Mus musculus Erp29, Endoplasmic reticulum resident protein 29 (entries 1 to 246 of 493)

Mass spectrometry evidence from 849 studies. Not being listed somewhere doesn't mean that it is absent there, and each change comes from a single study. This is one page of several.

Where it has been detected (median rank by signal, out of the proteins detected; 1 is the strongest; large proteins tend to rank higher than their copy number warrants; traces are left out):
  macrophages; rank 66 of 5500 (2 studies, 52 to 79)
  N9 microglia; rank 130 of 6300 (1 study)
  IMG microglial cells; rank 150 of 7700 (2 studies)
  Hoxb8-derived macrophages; rank 130 of 5100 (2 studies)
  MutuDC cells; rank 150 of 6400 (1 study)
  Purkinje cells; rank 98 of 2600 (1 study)
  J774A.1 cells; rank 200 of 5900 (1 study)
  splenic red pulp macrophages; rank 250 of 6400 (1 study)
  cultured microglia; rank 270 of 7000 (1 study)
  RAW264.7 cells; rank 200 of 3800 (6 studies, 100 to 440)
  bone marrow-derived dendritic cells (Mus musculus with Murine coronavirus); rank 180 of 2600 (1 study)
  hematopoietic stem cells; rank 250 of 5100 (2 studies, 190 to 310)
  BMA3.1A7 cells; rank 270 of 5500 (1 study)
  prostate; rank 200 of 3100 (2 studies, 140 to 280)
  bone marrow-derived macrophages; rank 230 of 3600 (13 studies, middle half 150 to 350)
  peritoneal macrophages; rank 320 of 6800 (1 study)
  Neuro-2a cells; rank 280 of 5200 (4 studies, 170 to 400)
  preosteoclasts; rank 310 of 5600 (1 study)
  late 2-cell embryo; rank 300 of 5200 (2 studies, 240 to 370)
  immortalized bone marrow-derived macrophages; rank 280 of 4400 (5 studies, 260 to 1700)
  RAW264.7 cells (Mus musculus with Streptococcus suis); rank 230 of 2800 (1 study)
  late 1-cell embryo; rank 310 of 5200 (2 studies, 200 to 420)
  BV-2 cells; rank 340 of 6000 (5 studies, 280 to 810)
  osteoclasts; rank 260 of 3400 (1 study)
  microglia; rank 340 of 5600 (10 studies, middle half 180 to 500)
  pancreatic beta cells; rank 240 of 2700 (2 studies, 59 to 410)
  hematopoietic progenitor cells; rank 370 of 6600 (1 study)
  cortical cultures (Mus musculus with Human alphaherpesvirus 1); rank 290 of 4100 (1 study)
  spinal cord macrophages; rank 420 of 8400 (1 study)
  pancreatic epithelial cells; rank 340 of 5400 (1 study)
  cardiac outflow tract; rank 370 of 6200 (1 study)
  Hoxb8 progenitor cells; rank 340 of 4800 (1 study)
  seminal vesicle; rank 120 of 560 (1 study)
  liver-recruited macrophages; rank 350 of 4600 (1 study)
  marginal zone B cells; rank 370 of 4900 (1 study)
  splenic marginal zone B cells; rank 370 of 4900 (1 study)
  GT1-7 cells; rank 320 of 3700 (1 study)
  cortical neurons (Mus musculus with West Nile virus); rank 380 of 4800 (1 study)
  bone marrow-derived dendritic cells; rank 290 of 2900 (2 studies, 210 to 380)
  mast cells; rank 440 of 6600 (1 study)
  forearm bone; rank 440 of 6400 (1 study)
  neuroblastoma tumor; rank 500 of 8200 (2 studies, 310 to 690)
  astrocytes; rank 460 of 6800 (2 studies, 170 to 760)
  pelvis; rank 440 of 6100 (1 study)
  pancreatic islets; rank 420 of 5500 (7 studies, 62 to 740)
  activated B cells; rank 510 of 7800 (2 studies, 270 to 740)
  hepatoma cells; rank 550 of 8600 (1 study)
  bone marrow monocytes; rank 390 of 4100 (1 study)
  hippocampal neurons; rank 520 of 7300 (2 studies, 340 to 700)
  peritoneal exudate cells; rank 420 of 4700 (1 study)
  blood progenitor cells; rank 560 of 8300 (1 study)
  MIN6 cells; rank 470 of 5600 (2 studies, 240 to 710)
  MII oocytes; rank 390 of 3800 (4 studies, 200 to 550)
  femur; rank 390 of 3700 (2 studies, 370 to 410)
  spleen B cells; rank 500 of 5900 (2 studies, 410 to 580)
  bone marrow-derived macrophages (Mus musculus with Mycobacterium avium); rank 300 of 2100 (1 study)
  pancreas; rank 340 of 2700 (5 studies, 200 to 630)
  Paneth cells (Mus musculus with Salmonella enterica); rank 440 of 4600 (1 study)
  Paneth cells; rank 450 of 4600 (1 study)
  cortical neurons; rank 470 of 4900 (9 studies, middle half 440 to 720)
  germinal vesicle oocytes; rank 420 of 3800 (2 studies, 300 to 530)
  gonadal white adipocytes; rank 600 of 7600 (1 study)
  spleen; rank 530 of 6100 (13 studies, middle half 340 to 580)
  gonadal adipose tissue; rank 550 of 6400 (1 study)
  bEnd.3 cells; rank 510 of 5300 (2 studies, 280 to 740)
  dorsal root ganglion; rank 620 of 7900 (3 studies, 600 to 640)
  pancreatic cancer organoids; rank 500 of 5100 (1 study)
  Y1 cells; rank 410 of 3400 (1 study)
  lung fibroblasts; rank 600 of 7100 (1 study)
  pulmonary artery smooth muscle cells; rank 340 of 2200 (1 study)
  lens; rank 400 of 3100 (2 studies, 330 to 460)
  tenocytes; rank 570 of 6200 (1 study)
  B cells; rank 560 of 6000 (3 studies, 330 to 640)
  epididymal white adipose tissue; rank 510 of 4800 (5 studies, 420 to 750)
  C2C12 myotubes; rank 450 of 3700 (4 studies, 340 to 880)
  Hoxb8-derived neutrophils; rank 470 of 3900 (1 study)
  peritoneal mast cells; rank 520 of 4700 (1 study)
  pluripotent stem cells; rank 640 of 7000 (1 study)
  pancreatic ductal adenocarcinoma xenograft (Homo sapiens with Mus musculus); rank 400 of 2800 (1 study)
  bone marrow; rank 400 of 2600 (5 studies, 380 to 1100)
  primary hepatocytes; rank 550 of 4900 (2 studies, 420 to 680)
  inhibitory forebrain neurons; rank 480 of 3800 (1 study)
  calvaria; rank 530 of 4600 (1 study)
  subcutaneous white adipose tissue; rank 610 of 6100 (3 studies, 290 to 910)
  blood basophils; rank 500 of 3700 (1 study)
  testis; rank 560 of 4800 (10 studies, middle half 340 to 650)
  monocytic MDSCs; rank 350 of 1900 (1 study)
  cortical GFP-negative cells; rank 520 of 3900 (2 studies, 370 to 670)
  lacrimal gland; rank 320 of 1500 (1 study)
  sublingual gland; rank 530 of 3900 (1 study)
  lens fiber cells; rank 410 of 2300 (1 study)
  ovary; rank 710 of 6900 (2 studies, 620 to 800)
  lymph node fibroblastic reticular cells; rank 450 of 2800 (1 study)
  small cell lung cancer cells; rank 650 of 5700 (1 study)
  kidney abscess (Mus musculus with Staphylococcus aureus); rank 400 of 2100 (1 study)
  thymus; rank 770 of 7800 (3 studies, 600 to 890)
  abscess interface (Mus musculus with Staphylococcus aureus); rank 410 of 2200 (1 study)
  alveolar macrophages; rank 560 of 4000 (1 study)
  AML cells; rank 660 of 5600 (1 study)
  forepaw; rank 520 of 3500 (1 study)
  colon epithelium (Mus musculus with Citrobacter rodentium); rank 710 of 6300 (1 study)
  spinal cord stem cell cultures; rank 630 of 4900 (1 study)
  forebrain excitatory neurons; rank 620 of 4700 (1 study)
  dorsal root ganglion macrophages; rank 390 of 1900 (1 study)
  visceral adipose tissue; rank 720 of 6300 (2 studies, 400 to 1000)
  3T3-L1 adipocytes; rank 500 of 3000 (1 study)
  bone marrow inflammatory monocytes; rank 750 of 6700 (1 study)
  round spermatids; rank 730 of 6100 (2 studies, 360 to 1100)
  embryonic cerebral cortex; rank 730 of 6200 (2 studies, 530 to 940)
  KP-1 cells; rank 560 of 3600 (1 study)
  Renca cells; rank 290 of 920 (1 study)
  calvarial osteoblasts; rank 660 of 4800 (1 study)
  intestinal dendritic cells; rank 230 of 580 (1 study)
  Th2 cells; rank 810 of 7200 (2 studies, 560 to 1100)
  pre-B cells; rank 520 of 3000 (2 studies, 350 to 700)
  blood myeloid cells; rank 750 of 6000 (1 study)
  skin fibroblasts; rank 710 of 5400 (1 study)
  small intestine epithelium; rank 640 of 4200 (2 studies, 530 to 750)
  LSK hematopoietic stem and progenitor cells; rank 380 of 1500 (1 study)
  cytotoxic T cells; rank 800 of 6600 (5 studies, 630 to 1300)
  jejunum; rank 670 of 4500 (4 studies, 500 to 830)
  cortical cultures; rank 520 of 2700 (2 studies, 340 to 690)
  intestinal epithelial cells; rank 870 of 7300 (1 study)
  MEF cells; rank 730 of 5100 (1 study)
  γδT17 cells; rank 800 of 6100 (1 study)
  brain endothelial cells; rank 570 of 3100 (7 studies, 340 to 1400)
  spermatocytes; rank 860 of 7000 (1 study)
  cerebellum; rank 600 of 3400 (13 studies, middle half 380 to 720)
  aortic arch; rank 430 of 1700 (1 study)
  C2C12 myoblasts; rank 440 of 1700 (1 study)
  NIH-3T3 cells; rank 690 of 4300 (9 studies, middle half 570 to 860)
  large intestine; rank 910 of 7300 (1 study)
  1-cell embryo; rank 480 of 2000 (2 studies, 460 to 500)
  oocytes and preimplantation embryos; rank 560 of 2600 (1 study)
  C2C12 cells; rank 850 of 6100 (2 studies, 780 to 910)
  Hoxb8-FL cells; rank 560 of 2600 (1 study)
  full-grown oocytes; rank 620 of 3200 (2 studies, 500 to 730)
  kidney glomerulus; rank 1000 of 8800 (1 study)
  sperm; rank 720 of 4200 (3 studies, 290 to 820)
  trachea; rank 400 of 1300 (1 study)
  leukemia stem cells; rank 880 of 6100 (2 studies, 810 to 950)
  primary neurons; rank 1100 of 9200 (1 study)
  brainstem; rank 800 of 5000 (2 studies, 540 to 1100)
  colon epithelial cells; rank 780 of 4700 (5 studies, 460 to 1100)
  nucleus accumbens; rank 670 of 3500 (2 studies, 520 to 830)
  stomach; rank 1000 of 7700 (3 studies, 610 to 1100)
  back skin; rank 700 of 3600 (1 study)
  B16 cells; rank 870 of 5600 (1 study)
  hypothalamus; rank 740 of 3900 (9 studies, middle half 690 to 1100)
  fibroblasts; rank 950 of 6400 (2 studies, 660 to 1200)
  LM3 cells; rank 900 of 5800 (1 study)
  hepatocytes; rank 870 of 5300 (4 studies, 560 to 1400)
  submandibular gland; rank 740 of 3900 (1 study)
  NCU10K cells; rank 720 of 3600 (1 study)
  NSC-34 cells; rank 960 of 6300 (1 study)
  renal proximal tubule cells; rank 550 of 2000 (1 study)
  embryonic fibroblasts; rank 850 of 4800 (26 studies, middle half 530 to 1200)
  oocytes; rank 550 of 2000 (8 studies, middle half 420 to 740)
  CD8+ T cells; rank 990 of 6500 (15 studies, middle half 860 to 1400)
  cortical astrocytes; rank 760 of 3900 (2 studies, 530 to 990)
  2-cell embryo; rank 530 of 1800 (2 studies, 450 to 600)
  CLU177 cells; rank 790 of 4100 (1 study)
  lung neutrophils; rank 780 of 4000 (2 studies, 580 to 980)
  4-cell embryo; rank 560 of 2000 (3 studies, 440 to 560)
  Pfa1 cells; rank 790 of 4100 (1 study)
  neural stem cells; rank 750 of 3600 (4 studies, 600 to 1000)
  immortalized macrophages; rank 740 of 3400 (2 studies, 410 to 1100)
  subcutaneous adipose tissue; rank 990 of 6200 (2 studies, 870 to 1100)
  forebrain; rank 860 of 4700 (2 studies, 820 to 910)
  kidney medullary cells; rank 820 of 4200 (1 study)
  small intestine; rank 980 of 6000 (2 studies, 900 to 1100)
  neural progenitor cells; rank 620 of 2400 (3 studies, 500 to 1200)
  hippocampal CA pyramidal cell layer; rank 790 of 3800 (1 study)
  intestinal organoids; rank 870 of 4600 (3 studies, 310 to 940)
  circle of Willis; rank 820 of 4000 (1 study)
  E0771 cells; rank 1000 of 6000 (1 study)
  fetal liver HSPCs; rank 800 of 3800 (1 study)
  primary myoblasts; rank 920 of 5000 (2 studies, 850 to 1000)
  neocortex; rank 930 of 5100 (1 study)
  adipose tissue; rank 1100 of 6500 (1 study)
  activated T cells; rank 630 of 2300 (1 study)
  granulosa cells; rank 750 of 3200 (1 study)
  intestine; rank 1000 of 6000 (4 studies, 300 to 1200)
  periodontal ligament; rank 300 of 500 (1 study)
  type II pneumocytes; rank 540 of 1600 (1 study)
  Hepa 1-6 cells; rank 1100 of 6100 (2 studies, 980 to 1100)
  kidney tubules; rank 1000 of 6100 (2 studies, 980 to 1100)
  pericytes; rank 960 of 5000 (1 study)
  bone marrow neutrophils; rank 830 of 3700 (4 studies, 240 to 1600)
  paw skin; rank 1100 of 6900 (2 studies, 940 to 1300)
  embryonic stem cells; rank 970 of 4900 (26 studies, middle half 730 to 1200)
  spinal cord neural stem cells; rank 1000 of 5400 (1 study)
  embryo; rank 1000 of 5400 (2 studies, 320 to 1700)
  neural retina; rank 1100 of 6200 (2 studies, 860 to 1300)
  dentate gyrus granule cell layer; rank 850 of 3700 (1 study)
  CD4+ T cells; rank 1100 of 6100 (9 studies, middle half 690 to 1400)
  metaphase II oocytes; rank 570 of 1600 (1 study)
  skin; rank 730 of 2600 (4 studies, 360 to 930)
  activated splenocytes; rank 1000 of 5000 (1 study)
  retinal progenitor cells; rank 1000 of 4700 (1 study)
  lung; rank 1000 of 5000 (21 studies, middle half 670 to 1200)
  mammary tumor cells; rank 770 of 2800 (2 studies, 350 to 1200)
  LLC cells; rank 1100 of 5500 (1 study)
  sciatic nerve; rank 1100 of 5500 (6 studies, 500 to 1800)
  T cells; rank 1100 of 5100 (4 studies, 510 to 1500)
  liver; rank 1000 of 4800 (86 studies, middle half 790 to 1300)
  gastruloids; rank 1100 of 5000 (1 study)
  thoracic aorta; rank 1300 of 7900 (1 study)
  frontal cortex; rank 1100 of 5400 (2 studies, 800 to 1400)
  kidney; rank 1000 of 4800 (28 studies, middle half 740 to 1400)
  midbrain; rank 1100 of 5100 (1 study)
  colon; rank 870 of 3300 (12 studies, middle half 690 to 1100)
  mIMCD-3 cells; rank 1100 of 5100 (2 studies, 300 to 1800)
  cultured hippocampal neurons; rank 1000 of 4400 (1 study)
  natural killer cells; rank 1000 of 4600 (2 studies, 470 to 1600)
  ileum; rank 910 of 3600 (2 studies, 560 to 1300)
  prefrontal cortex; rank 1100 of 5600 (4 studies, 1100 to 1400)
  lymph node T cells; rank 1300 of 7000 (1 study)
  dentate gyrus; rank 950 of 3800 (2 studies, 680 to 1200)
  pancreatic cancer cells; rank 1300 of 7100 (1 study)
  liver sinusoidal endothelial cells; rank 1300 of 6500 (1 study)
  bone marrow pro/pre-B cells; rank 1000 of 4200 (1 study)
  brain; rank 1100 of 5000 (43 studies, middle half 750 to 1400)
  cortico-hippocampal neurons; rank 1000 of 3800 (1 study)
  suprachiasmatic nucleus; rank 630 of 1500 (1 study)
  cecal contents (microbial community with Mus musculus); rank 700 of 1800 (1 study)
  aortic root; rank 820 of 2400 (1 study)
  cancer-associated fibroblasts; rank 1200 of 5500 (1 study)
  glomeruli; rank 1600 of 9700 (1 study)
  reticulocytes; rank 750 of 2000 (1 study)
  anterior presomitic mesoderm; rank 1500 of 7500 (1 study)
  olfactory bulb; rank 1200 of 4800 (2 studies, 730 to 1600)
  cerebral microvessels; rank 810 of 2300 (1 study)
  colon absorptive progenitor cells; rank 690 of 1600 (1 study)
  cardiomyocytes; rank 1100 of 3900 (2 studies, 840 to 1300)
  spinal cord; rank 980 of 3300 (5 studies, 700 to 1200)
  preMegE bone marrow progenitors; rank 1100 of 4200 (1 study)
  somites; rank 1500 of 7500 (1 study)
  preCFU-E bone marrow progenitors; rank 1200 of 4400 (1 study)
  cortex; rank 1100 of 4200 (3 studies, 380 to 1200)
  blastocyst; rank 1200 of 4300 (4 studies, 160 to 1200)
  CGR8 cells; rank 1400 of 6000 (1 study)
  diaphragm; rank 1400 of 6100 (1 study)
  thalamus; rank 1700 of 8800 (1 study)
  8-cell embryo; rank 870 of 2400 (3 studies, 620 to 1100)
  striatum; rank 1300 of 5100 (9 studies, middle half 1000 to 1400)